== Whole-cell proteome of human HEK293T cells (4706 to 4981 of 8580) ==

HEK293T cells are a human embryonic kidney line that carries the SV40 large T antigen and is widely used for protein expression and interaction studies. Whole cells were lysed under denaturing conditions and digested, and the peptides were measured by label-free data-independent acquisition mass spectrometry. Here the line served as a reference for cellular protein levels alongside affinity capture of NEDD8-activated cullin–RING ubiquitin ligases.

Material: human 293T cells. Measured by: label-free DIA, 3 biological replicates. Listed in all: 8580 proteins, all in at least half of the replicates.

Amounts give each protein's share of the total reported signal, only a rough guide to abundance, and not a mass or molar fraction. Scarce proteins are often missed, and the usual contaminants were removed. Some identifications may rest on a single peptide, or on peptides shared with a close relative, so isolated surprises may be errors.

SETD1A (Histone-lysine N-methyltransferase SETD1A) [O15047]: 19 ppm; ACSF2 (Medium-chain acyl-CoA ligase ACSF2, mitochondrial) [Q96CM8]: 19 ppm; PTGR2 (Prostaglandin reductase 2) [Q8N8N7]: 19 ppm; CTPS2 (CTP synthase 2) [Q9NRF8]: 19 ppm; CACNA2D1 (Voltage-dependent calcium channel subunit alpha-2/delta-1) [P54289]: 19 ppm; MGMT (Methylated-DNA--protein-cysteine methyltransferase) [P16455]: 19 ppm, detected in 2 of 3; INO80E (INO80 complex subunit E) [Q8NBZ0]: 19 ppm; MLLT1 (Protein ENL) [Q03111]: 19 ppm; MICOS13 (MICOS complex subunit MIC13) [Q5XKP0]: 19 ppm; TEAD1 (Transcriptional enhancer factor TEF-1) [P28347]: 19 ppm; COX19 (Cytochrome c oxidase assembly protein COX19) [Q49B96]: 19 ppm; WIPF2 (WAS/WASL-interacting protein family member 2) [Q8TF74]: 19 ppm; EFNB1 (Ephrin-B1) [P98172]: 19 ppm; NEK6 (Serine/threonine-protein kinase Nek6) [Q9HC98]: 19 ppm; TAMM41 (Phosphatidate cytidylyltransferase, mitochondrial) [Q96BW9]: 19 ppm; RIOK3 (Serine/threonine-protein kinase RIO3) [O14730]: 19 ppm; AGAP3 (Arf-GAP with GTPase, ANK repeat and PH domain-containing protein 3) [Q96P47]: 19 ppm; PRR15 (Proline-rich protein 15) [Q8IV56]: 19 ppm, detected in 2 of 3; TRAPPC13 (Trafficking protein particle complex subunit 13) [A5PLN9]: 19 ppm; SUFU (Suppressor of fused homolog) [Q9UMX1]: 19 ppm; DNAAF2 (Protein kintoun) [Q9NVR5]: 19 ppm; RBL1 (Retinoblastoma-like protein 1) [P28749]: 19 ppm; ZNF629 (Zinc finger protein 629) [Q9UEG4]: 19 ppm; TAF6 (Transcription initiation factor TFIID subunit 6) [P49848]: 19 ppm; CHD3 (Chromodomain-helicase-DNA-binding protein 3) [Q12873]: 19 ppm; TXNDC15 (Thioredoxin domain-containing protein 15) [Q96J42]: 19 ppm; MICU2 (Calcium uptake protein 2, mitochondrial) [Q8IYU8]: 19 ppm; CERS6 (Ceramide synthase 6) [Q6ZMG9]: 19 ppm; HDAC6 (Protein deacetylase HDAC6) [Q9UBN7]: 19 ppm.
SAP130 (Histone deacetylase complex subunit SAP130) [Q9H0E3]: 19 ppm; DESI2 (Deubiquitinase DESI2) [Q9BSY9]: 19 ppm; ABHD12 (Lysophosphatidylserine lipase ABHD12) [Q8N2K0]: 19 ppm; MECR (Enoyl-[acyl-carrier-protein] reductase, mitochondrial) [Q9BV79]: 19 ppm; BCL9 (B-cell CLL/lymphoma 9 protein) [O00512]: 19 ppm; KRT8 (Keratin, type II cytoskeletal 8) [P05787]: 19 ppm; GSN (Gelsolin) [P06396]: 19 ppm; ZNF689 (Zinc finger protein 689) [Q96CS4]: 19 ppm; CACTIN (Splicing factor Cactin) [Q8WUQ7]: 19 ppm; HOOK1 (Protein Hook homolog 1) [Q9UJC3]: 19 ppm; GOLIM4 (Golgi integral membrane protein 4) [O00461]: 19 ppm; COL4A6 (Collagen alpha-6(IV) chain) [Q14031]: 19 ppm; ATF1 (Cyclic AMP-dependent transcription factor ATF-1) [P18846]: 19 ppm; RALBP1 (RalA-binding protein 1) [Q15311]: 19 ppm; FDX2 (Ferredoxin-2, mitochondrial) [Q6P4F2]: 19 ppm; PPIP5K2 (Inositol hexakisphosphate and diphosphoinositol-pentakisphosphate kinase 2) [O43314]: 19 ppm; NEB (Nebulin) [P20929]: 19 ppm; KHDC4 (KH homology domain-containing protein 4) [Q7Z7F0]: 19 ppm; AIF1L (Allograft inflammatory factor 1-like) [Q9BQI0]: 19 ppm; UQCC2 (Ubiquinol-cytochrome c reductase complex assembly factor 2) [Q9BRT2]: 19 ppm; BRPF1 (Peregrin) [P55201]: 19 ppm; VCPIP1 (Deubiquitinating protein VCPIP1) [Q96JH7]: 19 ppm; SCNM1 (Sodium channel modifier 1) [Q9BWG6]: 19 ppm; NDE1 (Nuclear distribution protein nudE homolog 1) [Q9NXR1]: 19 ppm; GSTM3 (Glutathione S-transferase Mu 3) [P21266]: 19 ppm; MISP (Mitotic interactor and substrate of PLK1) [Q8IVT2]: 19 ppm; SH3BP1 (SH3 domain-binding protein 1) [Q9Y3L3]: 19 ppm; FUCA2 (Plasma alpha-L-fucosidase) [Q9BTY2]: 19 ppm; MYOF (Myoferlin) [Q9NZM1]: 19 ppm.
SLC39A1 (Zinc transporter ZIP1) [Q9NY26]: 19 ppm; COX15 (Heme A synthase COX15) [Q7KZN9]: 19 ppm; HMGXB4 (HMG domain-containing protein 4) [Q9UGU5]: 19 ppm; ASNSD1 (Asparagine synthetase domain-containing protein 1) [Q9NWL6]: 19 ppm; PDPR (Pyruvate dehydrogenase phosphatase regulatory subunit, mitochondrial) [Q8NCN5]: 19 ppm; NEDD4 (E3 ubiquitin-protein ligase NEDD4) [P46934]: 19 ppm; SLC39A10 (Zinc transporter ZIP10) [Q9ULF5]: 19 ppm; NUF2 (Kinetochore protein Nuf2) [Q9BZD4]: 19 ppm; CHD7 (Chromodomain-helicase-DNA-binding protein 7) [Q9P2D1]: 19 ppm; ACY1 (Aminoacylase-1) [Q03154]: 19 ppm; TDRD3 (Tudor domain-containing protein 3) [Q9H7E2]: 19 ppm; SPNS1 (Protein spinster homolog 1) [Q9H2V7]: 19 ppm; LGALS8 (Galectin-8) [O00214]: 19 ppm, detected in 2 of 3; MARK3 (MAP/microtubule affinity-regulating kinase 3) [P27448]: 19 ppm; CNTNAP1 (Contactin-associated protein 1) [P78357]: 19 ppm; CAMK2G (Calcium/calmodulin-dependent protein kinase type II subunit gamma) [Q13555]: 19 ppm; FOXC1 (Forkhead box protein C1) [Q12948]: 19 ppm; GHDC (GH3 domain-containing protein) [Q8N2G8]: 19 ppm; CLIP1 (CAP-Gly domain-containing linker protein 1) [P30622]: 19 ppm; SSH2 (Protein phosphatase Slingshot homolog 2) [Q76I76]: 19 ppm; ZNF507 (Zinc finger protein 507) [Q8TCN5]: 19 ppm; ATRX (Transcriptional regulator ATRX) [P46100]: 19 ppm; MAN1A2 (Mannosyl-oligosaccharide 1,2-alpha-mannosidase IB) [O60476]: 19 ppm; COL18A1 (Collagen alpha-1(XVIII) chain) [P39060]: 19 ppm; NUFIP1 (FMR1-interacting protein NUFIP1) [Q9UHK0]: 19 ppm; PARS2 (Probable proline--tRNA ligase, mitochondrial) [Q7L3T8]: 19 ppm; MEX3D (RNA-binding protein MEX3D) [Q86XN8]: 19 ppm; ZHX2 (Zinc fingers and homeoboxes protein 2) [Q9Y6X8]: 19 ppm; AGAP2 (Arf-GAP with GTPase, ANK repeat and PH domain-containing protein 2) [Q99490]: 19 ppm.
LONRF2 (LON peptidase N-terminal domain and RING finger protein 2) [Q1L5Z9]: 19 ppm; INTS10 (Integrator complex subunit 10) [Q9NVR2]: 19 ppm; MGA (MAX gene-associated protein) [Q8IWI9]: 19 ppm; LAMC1 (Laminin subunit gamma-1) [P11047]: 19 ppm; MCPH1 (Microcephalin) [Q8NEM0]: 19 ppm; MAP1A (Microtubule-associated protein 1A) [E9PGC8]: 19 ppm; BCL10 (B-cell lymphoma/leukemia 10) [O95999]: 18 ppm; HDDC3 (Guanosine-3',5'-bis(diphosphate) 3'-pyrophosphohydrolase MESH1) [Q8N4P3]: 18 ppm; TRAF6 (TNF receptor-associated factor 6) [Q9Y4K3]: 18 ppm; BBX (HMG box transcription factor BBX) [Q8WY36]: 18 ppm; LACTB (Serine beta-lactamase-like protein LACTB, mitochondrial) [P83111]: 18 ppm; MED10 (Mediator of RNA polymerase II transcription subunit 10) [Q9BTT4]: 18 ppm; HOOK3 (Protein Hook homolog 3) [Q86VS8]: 18 ppm; CHCHD4 (Mitochondrial intermembrane space import and assembly protein 40) [Q8N4Q1]: 18 ppm; WWOX (WW domain-containing oxidoreductase) [Q9NZC7]: 18 ppm; RAMAC (RNA guanine-N7 methyltransferase activating subunit) [Q9BTL3]: 18 ppm; EPB41L1 (Band 4.1-like protein 1) [Q9H4G0]: 18 ppm; MRPL51 (Large ribosomal subunit protein mL51) [Q4U2R6]: 18 ppm; TCF3 (Transcription factor E2-alpha) [P15923]: 18 ppm; SIRT5 (NAD-dependent protein deacylase sirtuin-5, mitochondrial) [Q9NXA8]: 18 ppm; SMC5 (Structural maintenance of chromosomes protein 5) [Q8IY18]: 18 ppm; MED24 (Mediator of RNA polymerase II transcription subunit 24) [O75448]: 18 ppm; CDK13 (Cyclin-dependent kinase 13) [Q14004]: 18 ppm; NAB2 (NGFI-A-binding protein 2) [Q15742]: 18 ppm; EBF3 (Transcription factor COE3) [Q9H4W6]: 18 ppm; PSEN1 (Presenilin-1) [P49768]: 18 ppm; SERPINE1 (Plasminogen activator inhibitor 1) [P05121]: 18 ppm, detected in 2 of 3; DMWD (Dystrophia myotonica WD repeat-containing protein) [Q09019]: 18 ppm; APC (Adenomatous polyposis coli protein) [P25054]: 18 ppm.
NUDT19 (Acyl-coenzyme A diphosphatase NUDT19) [A8MXV4]: 18 ppm; HSPA12A (Heat shock 70 kDa protein 12A) [O43301]: 18 ppm; GRK6 (G protein-coupled receptor kinase 6) [P43250]: 18 ppm; OCLN (Occludin) [Q16625]: 18 ppm; MEAF6 (Chromatin modification-related protein MEAF6) [Q9HAF1]: 18 ppm; STXBP2 (Syntaxin-binding protein 2) [Q15833]: 18 ppm; KCTD20 (BTB/POZ domain-containing protein KCTD20) [Q7Z5Y7]: 18 ppm; ATP2B4 (Plasma membrane calcium-transporting ATPase 4) [P23634]: 18 ppm; DOCK10 (Dedicator of cytokinesis protein 10) [Q96BY6]: 18 ppm; A0A3B3ITR4 (Krev interaction trapped protein 1): 18 ppm; TOPBP1 (DNA topoisomerase 2-binding protein 1) [Q92547]: 18 ppm; FOCAD (Focadhesin) [Q5VW36]: 18 ppm; PTPRE (Receptor-type tyrosine-protein phosphatase epsilon) [P23469]: 18 ppm; GPC6 (Glypican-6) [Q9Y625]: 18 ppm; CENPE (Centromere-associated protein E) [Q02224]: 18 ppm; HEMK2 (Methyltransferase HEMK2) [Q9Y5N5]: 18 ppm; LNPEP (Leucyl-cystinyl aminopeptidase) [Q9UIQ6]: 18 ppm; PSRC1 (Proline/serine-rich coiled-coil protein 1) [Q6PGN9]: 18 ppm; MDK (Midkine) [P21741]: 18 ppm; MTMR14 (Phosphatidylinositol-3,5-bisphosphate 3-phosphatase MTMR14) [Q8NCE2]: 18 ppm; CHCHD6 (MICOS complex subunit MIC25) [Q9BRQ6]: 18 ppm; NCAM1 (Neural cell adhesion molecule 1) [P13591]: 18 ppm; GON4L (GON-4-like protein) [Q3T8J9]: 18 ppm; GAN (Gigaxonin) [Q9H2C0]: 18 ppm; TRAPPC11 (Trafficking protein particle complex subunit 11) [Q7Z392]: 18 ppm; TIMM21 (Mitochondrial import inner membrane translocase subunit Tim21) [Q9BVV7]: 18 ppm; LAMB3 (Laminin subunit beta-3) [Q13751]: 18 ppm; PJA1 (E3 ubiquitin-protein ligase Praja-1) [Q8NG27]: 18 ppm; CCDC8 (Coiled-coil domain-containing protein 8) [Q9H0W5]: 18 ppm.
TUT1 (Speckle targeted PIP5K1A-regulated poly(A) polymerase) [Q9H6E5]: 18 ppm; FNBP1L (Formin-binding protein 1-like) [Q5T0N5]: 18 ppm; POLG (DNA polymerase subunit gamma-1) [P54098]: 18 ppm; VPS53 (Vacuolar protein sorting-associated protein 53 homolog) [Q5VIR6]: 18 ppm; CYB561D2 (Transmembrane reductase CYB561D2) [O14569]: 18 ppm; PIK3C3 (Phosphatidylinositol 3-kinase catalytic subunit type 3) [Q8NEB9]: 18 ppm; ALDH16A1 (Aldehyde dehydrogenase family 16 member A1) [Q8IZ83]: 18 ppm; ADCK5 (Uncharacterized aarF domain-containing protein kinase 5) [Q3MIX3]: 18 ppm; VPS13A (Intermembrane lipid transfer protein VPS13A) [Q96RL7]: 18 ppm; ABCB10 (ATP-binding cassette sub-family B member 10, mitochondrial) [Q9NRK6]: 18 ppm; PCGF6 (Polycomb group RING finger protein 6) [Q9BYE7]: 18 ppm; TMF1 (TATA element modulatory factor) [P82094]: 18 ppm; PHKB (Phosphorylase b kinase regulatory subunit beta) [Q93100]: 18 ppm; SLC2A1 (Solute carrier family 2, facilitated glucose transporter member 1) [P11166]: 18 ppm; SLC35E1 (Solute carrier family 35 member E1) [Q96K37]: 18 ppm; PANK2 (Pantothenate kinase 2, mitochondrial) [Q9BZ23]: 18 ppm; RRAGC (Ras-related GTP-binding protein C) [Q9HB90]: 18 ppm; ARHGEF12 (Rho guanine nucleotide exchange factor 12) [Q9NZN5]: 18 ppm; PURB (Transcriptional regulator protein Pur-beta) [Q96QR8]: 18 ppm; REEP4 (Receptor expression-enhancing protein 4) [Q9H6H4]: 18 ppm; FAM76A (Protein FAM76A) [Q8TAV0]: 18 ppm; COL4A2 (Collagen alpha-2(IV) chain) [P08572]: 18 ppm; PUM2 (Pumilio homolog 2) [Q8TB72]: 18 ppm; ZNF281 (Zinc finger protein 281) [Q9Y2X9]: 18 ppm; LYRM2 (LYR motif-containing protein 2) [Q9NU23]: 18 ppm; HAUS3 (HAUS augmin-like complex subunit 3) [Q68CZ6]: 18 ppm; CIAO3 (Cytosolic iron-sulfur assembly component 3) [Q9H6Q4]: 18 ppm; C6orf120 (UPF0669 protein C6orf120) [Q7Z4R8]: 18 ppm; SPRTN (DNA-dependent metalloprotease SPRTN) [Q9H040]: 18 ppm.
AASDH (Beta-alanine-activating enzyme) [Q4L235]: 18 ppm; POLR1H (DNA-directed RNA polymerase I subunit RPA12) [Q9P1U0]: 18 ppm; TCP11L1 (T-complex protein 11-like protein 1) [Q9NUJ3]: 18 ppm; POLR3D (DNA-directed RNA polymerase III subunit RPC4) [P05423]: 18 ppm; METTL14 (N(6)-adenosine-methyltransferase non-catalytic subunit METTL14) [Q9HCE5]: 18 ppm; CMTM6 (CKLF-like MARVEL transmembrane domain-containing protein 6) [Q9NX76]: 18 ppm; LIMD1 (LIM domain-containing protein 1) [Q9UGP4]: 18 ppm; CDC6 (Cell division control protein 6 homolog) [Q99741]: 18 ppm; HSF1 (Heat shock factor protein 1) [Q00613]: 18 ppm; GNG4 (Guanine nucleotide-binding protein G(I)/G(S)/G(O) subunit gamma-4) [P50150]: 18 ppm; R3HCC1 (R3H and coiled-coil domain-containing protein 1) [Q9Y3T6]: 18 ppm; GGA2 (ADP-ribosylation factor-binding protein GGA2) [Q9UJY4]: 18 ppm; N4BP1 (NEDD4-binding protein 1) [O75113]: 18 ppm; PFKFB3 (6-phosphofructo-2-kinase/fructose-2,6-bisphosphatase 3) [Q16875]: 18 ppm; HDAC3 (Histone deacetylase 3) [O15379]: 18 ppm; AP3B2 (AP-3 complex subunit beta-2) [Q13367]: 18 ppm; ERCC1 (DNA excision repair protein ERCC-1) [P07992]: 18 ppm; MSRB2 (Methionine-R-sulfoxide reductase B2, mitochondrial) [Q9Y3D2]: 18 ppm; TRBC2/TRB (T cell receptor beta constant 2) [A0A5B9]: 18 ppm, detected in 2 of 3; CRIP1 (Cysteine-rich protein 1) [P50238]: 18 ppm, detected in 2 of 3; MED27 (Mediator of RNA polymerase II transcription subunit 27) [Q6P2C8]: 18 ppm; B3GAT3 (Galactosylgalactosylxylosylprotein 3-beta-glucuronosyltransferase 3) [O94766]: 18 ppm; MRPL35 (Large ribosomal subunit protein bL35m) [Q9NZE8]: 18 ppm; MRS2 (Magnesium transporter MRS2 homolog, mitochondrial) [Q9HD23]: 18 ppm; SVIP (Small VCP/p97-interacting protein) [Q8NHG7]: 18 ppm; RALGAPB (Ral GTPase-activating protein subunit beta) [Q86X10]: 18 ppm; TDP1 (Tyrosyl-DNA phosphodiesterase 1) [Q9NUW8]: 17 ppm; SLC25A32 (Solute carrier family 25 member 32) [Q9H2D1]: 17 ppm; RBP1 (Retinol binding protein 1, cellular) [A0A0A0MQT0]: 17 ppm.
POGK (Pogo transposable element with KRAB domain) [Q9P215]: 17 ppm; DENND1B (DENN domain-containing protein 1B) [Q6P3S1]: 17 ppm; DHDDS (Dehydrodolichyl diphosphate synthase complex subunit DHDDS) [Q86SQ9]: 17 ppm; SMAD4 (Mothers against decapentaplegic homolog 4) [Q13485]: 17 ppm; ATP2C1 (Calcium-transporting ATPase type 2C member 1) [P98194]: 17 ppm; NFATC2 (Nuclear factor of activated T-cells, cytoplasmic 2) [Q13469]: 17 ppm; FBXL19 (F-box/LRR-repeat protein 19) [Q6PCT2]: 17 ppm; VEZT (Vezatin) [Q9HBM0]: 17 ppm; DPYSL4 (Dihydropyrimidinase-related protein 4) [O14531]: 17 ppm; LPP (Lipoma-preferred partner) [Q93052]: 17 ppm; RSRC2 (Arginine/serine-rich coiled-coil protein 2) [Q7L4I2]: 17 ppm; MTA3 (Metastasis-associated protein MTA3) [Q9BTC8]: 17 ppm; RINT1 (RAD50-interacting protein 1) [Q6NUQ1]: 17 ppm; EXD2 (Exonuclease 3'-5' domain-containing protein 2) [Q9NVH0]: 17 ppm; COQ7 (NADPH-dependent 3-demethoxyubiquinone 3-hydroxylase, mitochondrial) [Q99807]: 17 ppm; HAUS2 (HAUS augmin-like complex subunit 2) [Q9NVX0]: 17 ppm; RAB31 (Ras-related protein Rab-31) [Q13636]: 17 ppm; LDLRAP1 (Low density lipoprotein receptor adapter protein 1) [Q5SW96]: 17 ppm; RP9 (Retinitis pigmentosa 9 protein) [Q8TA86]: 17 ppm; ALAD (Delta-aminolevulinic acid dehydratase) [P13716]: 17 ppm; ANKRD52 (Serine/threonine-protein phosphatase 6 regulatory ankyrin repeat subunit C) [Q8NB46]: 17 ppm; ZMYM3 (Zinc finger MYM-type protein 3) [Q14202]: 17 ppm; MTERF3 (Transcription termination factor 3, mitochondrial) [Q96E29]: 17 ppm; DHRS4 (Dehydrogenase/reductase SDR family member 4) [Q9BTZ2]: 17 ppm; ZHX1 (Zinc fingers and homeoboxes protein 1) [Q9UKY1]: 17 ppm; R3HCC1L (Coiled-coil domain-containing protein R3HCC1L) [Q7Z5L2]: 17 ppm; DYNC2LI1 (Cytoplasmic dynein 2 light intermediate chain 1) [Q8TCX1]: 17 ppm; GALM (Galactose mutarotase) [Q96C23]: 17 ppm; CIT (Citron Rho-interacting kinase) [O14578]: 17 ppm.
TCEAL8 (Transcription elongation factor A protein-like 8) [Q8IYN2]: 17 ppm; NFX1 (Transcriptional repressor NF-X1) [Q12986]: 17 ppm; UIMC1 (BRCA1-A complex subunit RAP80) [Q96RL1]: 17 ppm; SMG1 (Serine/threonine-protein kinase SMG1) [Q96Q15]: 17 ppm; DCTD (Deoxycytidylate deaminase) [P32321]: 17 ppm; COG1 (Conserved oligomeric Golgi complex subunit 1) [Q8WTW3]: 17 ppm; BCR (Breakpoint cluster region protein) [P11274]: 17 ppm; SLC25A44 (Solute carrier family 25 member 44) [Q96H78]: 17 ppm; EIPR1 (EARP and GARP complex-interacting protein 1) [Q53HC9]: 17 ppm; CTTNBP2NL (CTTNBP2 N-terminal-like protein) [Q9P2B4]: 17 ppm; SH3BGRL2 (SH3 domain-binding glutamic acid-rich-like protein 2) [Q9UJC5]: 17 ppm; POGLUT3 (Protein O-glucosyltransferase 3) [Q7Z4H8]: 17 ppm; RTKN (Rhotekin) [Q9BST9]: 17 ppm; TDG (G/T mismatch-specific thymine DNA glycosylase) [Q13569]: 17 ppm; DMAC1 (Distal membrane-arm assembly complex protein 1) [Q96GE9]: 17 ppm; PHF2 (Lysine-specific demethylase PHF2) [O75151]: 17 ppm; SGPL1 (Sphingosine-1-phosphate lyase 1) [O95470]: 17 ppm; YJU2B (Probable splicing factor YJU2B) [P13994]: 17 ppm; NSUN4 (5-cytosine rRNA methyltransferase NSUN4) [Q96CB9]: 17 ppm; FIBP (Acidic fibroblast growth factor intracellular-binding protein) [O43427]: 17 ppm; OSBPL6 (Oxysterol-binding protein-related protein 6) [Q9BZF3]: 17 ppm; TPRKB (EKC/KEOPS complex subunit TPRKB) [Q9Y3C4]: 17 ppm; LGALS3BP (Galectin-3-binding protein) [Q08380]: 17 ppm; RC3H2 (Roquin-2) [Q9HBD1]: 17 ppm; DOCK9 (Dedicator of cytokinesis protein 9) [Q9BZ29]: 17 ppm; SYN1 (Synapsin-1) [P17600]: 17 ppm; BRAF (Non-specific serine/threonine protein kinase) [A0A2R8Y8E0]: 17 ppm; DNAJC25 (DnaJ homolog subfamily C member 25) [Q9H1X3]: 17 ppm; FBXO39 (F-box only protein 39) [Q8N4B4]: 17 ppm.
MBOAT7 (Membrane-bound acylglycerophosphatidylinositol O-acyltransferase MBOAT7) [Q96N66]: 17 ppm; DOK3 (Docking protein 3) [Q7L591]: 17 ppm; MICAL3 ([F-actin]-monooxygenase MICAL3) [Q7RTP6]: 17 ppm; DNAH12 (Dynein axonemal heavy chain 12) [Q6ZR08]: 17 ppm, detected in 2 of 3; ITGB3BP (Centromere protein R) [Q13352]: 17 ppm; CDC26 (Anaphase-promoting complex subunit CDC26) [Q8NHZ8]: 17 ppm; CFAP52 (Cilia- and flagella-associated protein 52) [Q8N1V2]: 17 ppm; MVD (Diphosphomevalonate decarboxylase) [P53602]: 17 ppm; NRM (Nurim) [Q8IXM6]: 17 ppm; ZMIZ1 (Zinc finger MIZ domain-containing protein 1) [Q9ULJ6]: 17 ppm; VTI1A (Vesicle transport through interaction with t-SNAREs homolog 1A) [Q96AJ9]: 17 ppm; FAM234A (Protein FAM234A) [Q9H0X4]: 17 ppm; ATG13 (Autophagy-related protein 13) [O75143]: 17 ppm; SLC7A6OS (Probable RNA polymerase II nuclear localization protein SLC7A6OS) [Q96CW6]: 17 ppm; MIOS (GATOR2 complex protein MIOS) [Q9NXC5]: 17 ppm.